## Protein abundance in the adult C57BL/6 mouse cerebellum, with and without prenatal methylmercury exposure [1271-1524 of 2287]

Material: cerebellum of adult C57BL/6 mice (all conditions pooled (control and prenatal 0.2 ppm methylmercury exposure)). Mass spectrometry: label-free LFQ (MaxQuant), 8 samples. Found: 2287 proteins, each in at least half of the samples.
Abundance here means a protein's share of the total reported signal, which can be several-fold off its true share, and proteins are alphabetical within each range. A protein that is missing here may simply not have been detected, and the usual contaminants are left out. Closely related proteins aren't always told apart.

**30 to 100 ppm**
  Abi2
  Acsl3
  Actr3b
  Adam23
  Adgrl3
  Ado
  Adrm1
  Agfg1
  Ago2
  Agpat1
  Agpat3
  Aip
  Alad
  Ampd2
  Apeh
  Apool
  Appl2
  Arhgap1
  Arpin
  Arsb
  Asl
  Atcay
  Atl2
  Brox
  Bub3
  Cacna1a
  Camkk2
  Capza1
  Carhsp1
  Cask
  Caskin1
  Cbx5
  Cdc42ep1
  Cdh15
  Cfdp1
  Chchd6
  Chmp5
  Chordc1
  Ciapin1
  Ckap4
  Clip1
  Cops4
  Cops5
  Cpe
  Crocc
  Cryz
  Cspg5
  Cttnbp2
  Cul3
  Cyb5a
  Czib
  Dclk1
  Dcun1d1
  Ddah2
  Ddb1
  Dgke
  Dhrs1
  Dhrs4
  Dmtn
  Dnajb1
  Dnajb2
  Dner
  Dync1i2
  Echdc1
  Eif3g
  Eif3i
  Emb
  Emc2
  Emd
  Eml1
  Eml2
  Enah
  Exoc4
  Ezr
  Fah
  Fam177a1
  Fat2
  Fga
  Fgb
  Fgf12
  Fgg
  Fkbp8
  Fmnl1/Uaca
  G3bp1
  Gabrg2
  Gas7
  Gclc
  Gclm
  Gk
  Glipr2
  Gltp
  Glyr1
  Gnai3
  Gnl1
  Gprc5b
  Gps1
  Gpsm1
  Grid2ip
  Grm4
  Gsk3a
  Guk1
  Hcn2
  Hdlbp
  Hint3
  Hmga1
  Hnrnpul1
  Hook3
  Hsd17b11
  Hsd17b12
  Hycc2
  Ide
  Igkc
  Ilvbl
  Ipo9
  Itpa
  Jam3
  Kctd8
  Kif1a
  Ktn1
  Lamp2
  Lamtor5
  Lgi2
  Limch1
  Lnpk
  Lsm14b
  Luzp1
  Lztfl1
  Map2k2
  Map7d2
  Mat2b
  Mink1
  Msra
  Mtfr1l
  Mtss2
  Myh14
  Myo18a
  Myo6
  Nbea
  Ncald
  Nck1
  Nckipsd
  Ndufa2
  Nit2
  Nmral1
  Nol3
  Nova1
  Nqo1
  Nudt21
  Nudt3
  Osbp
  Pacsin3
  Patj
  Pcyt2
  Pi4ka
  Pik3r4
  Pla2g7
  Plaa
  Plcxd3
  Ppfia2
  Ppfia3
  Ppm1g
  Ppm1h
  Ppp1r14a
  Ppp1r8
  Ppp2r5e
  Pptc7
  Prkar2b
  Prune1
  Prune2
  Psma3
  Psma5
  Psmc1
  Psmd2
  Psmd3
  Psmd9
  Ptgr2
  Ptprd
  Q91V76 (Ester hydrolase C11orf54 homolog)
  Rab12
  Rab18
  Rab31/Rab22a
  Rab3gap1
  Rabep1
  Ranbp2
  Rap1gap
  Rapgef4
  Rcc2
  Rdh11
  Rftn2
  Rpl32
  Rpl35a
  Rprd1b
  Rps17
  Rps23
  S1pr1
  Scamp3
  Scrn3
  Sec13
  Selenom
  Serpina3k
  Sf3a1
  Sf3a3
  Sf3b1
  Shisa6
  Skic2
  Slc20a2
  Slc23a2
  Slc25a18
  Slc25a46
  Slc27a1
  Slc4a1
  Slc7a14
  Slc8a1
  Smarca2/Smarca4
  Smarcc2
  Snrnp70
  Snrpa
  Snrpa1
  Snrpe
  Snta1
  Sord
  Spag9
  Stim1
  Stk39
  Stub1
  Stxbp5l
  Synpr
  Tdrkh
  Thop1
  Tln1
  Tmed9
  Tmx3
  Tom1
  Tpr
  Tra2b
  Trio
  Ttc1
  Twf1
  Txndc12
  Uba5
  Ubfd1
  Ubqln1
  Unc13a
  Upf1
  Usp14
  Vps29
  Vwa8
  Wasf3
  Wbp2
  Wdr47
  Wnk1
  Xpo1
  Zfr
  Zranb2